# Metabolites of untreated P. falciparum 3D7-infected human red blood cells (third experiment)

Purified P. falciparum 3D7-infected human red blood cells were left untreated and extracted in cold methanol, and their polar metabolites were measured by reversed-phase LC-MS in negative ion mode. The measurement covers both host red cell and parasite.

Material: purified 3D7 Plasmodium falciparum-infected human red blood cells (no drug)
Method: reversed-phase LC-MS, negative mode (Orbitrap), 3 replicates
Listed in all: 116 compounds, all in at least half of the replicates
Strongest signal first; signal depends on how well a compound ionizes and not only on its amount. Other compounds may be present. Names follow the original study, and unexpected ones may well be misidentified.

1. Glutamic acid
2. Lactic acid
3. dGTP or ATP
4. 2,3-Bisphosphoglyceric acid
5. N-Carbamoylaspartic acid
6. Glutathione disulfide
7. Malic acid
8. Glutathione
9. Aspartic acid
10. UTP
11. Cytidine
12. Pro-Asp
13. Leucine
14. Phenylalanine
15. Succinic acid or Methylmalonic acid
16. Valine
17. Tyrosine
18. Isoleucine
19. dGDP or ADP
20. UMP
21. Pyruvic acid
22. NAD+
23. 4-Phosphopantothenic acid
24. CDP-ethanolamine
25. Gluconic acid
26. 3-Phosphoglyceric acid
27. Maleic acid
28. UDP-glucose
29. Glycerol 3-phosphate
30. Hexose
31. Fructose 6-phosphate
32. UDP-N-acetylglucosamine
33. Citric acid or Isocitric acid
34. Methionine
35. CTP
36. NADP+
37. GABA
38. 2-Oxoglutaric acid
39. Proline
40. IMP
41. dTTP
42. Pipecolic acid
43. dGMP or AMP
44. UDP
45. Pro-Glu
46. Dihydroorotic acid
47. 6-Phosphogluconic acid
48. Dihydroxyacetone phosphate
49. Phosphoenolpyruvic acid
50. Orotic acid
51. GMP
52. Phosphoserine
53. PRPP
54. Asparagine
55. Tryptophan
56. Pyridoxine
57. Fumaric acid
58. Sedoheptulose 1-phosphate or Sedoheptulose 7-phosphate
59. Ribose phosphate
60. Thiamine
61. Ribose 5-phosphate
62. Asp-Leu-His
63. Hydroxyproline or Aminolevulinic acid
64. N-Acetylglutamic acid
65. CMP
66. S-Adenosylhomocysteine
67. Lysine
68. dCTP
69. GDP
70. Histidine
71. Guanine
72. Val-Asp
73. Sedoheptulose 1,7-bisphosphate
74. Nicotinic acid
75. Pantothenic acid
76. CDP
77. Ribulose 5-phosphate
78. N-Acetylalanine
79. NADPH
80. Ser-Asp
81. Folic acid
82. Pro-Glu-Glu
83. Acetyl-CoA
84. UDP-glucuronic acid
85. Asp-Leu-Ser
86. N-Acetylornithine
87. dTDP
88. Octulose bisphosphate
89. Pro-Val-Asn-Phe
90. FAD
91. Xanthosine
92. NADH
93. ADP-glucose
94. Acetyllysine
95. dCMP
96. His-Val-Asp-Asp
97. dCDP
98. N-Acetylaspartic acid
99. Ser-Asp-Leu
100. cCMP
101. CoA
102. Glyceric acid
103. 4-Aminobenzoic acid
104. XMP
105. Prephenic acid
106. N-Acetylglucosamine 1-phosphate or N-Acetylglucosamine 6-phosphate
107. 4-Phosphopantetheine
108. Octulose phosphate
109. Pro-Glu-Glu-Lys
110. Orotidine 5'-monophosphate
111. dTMP
112. Adenine
113. dAMP
114. Succinyl-CoA or Methylmalonyl-CoA
115. FMN
116. Riboflavin

Glutamate far exceeds every other peak. It is followed by lactate, ATP and 2,3-bisphosphoglycerate, which are typical of red-cell glycolysis. N-carbamoylaspartate, an early intermediate of the parasite's pyrimidine synthesis, is also prominent.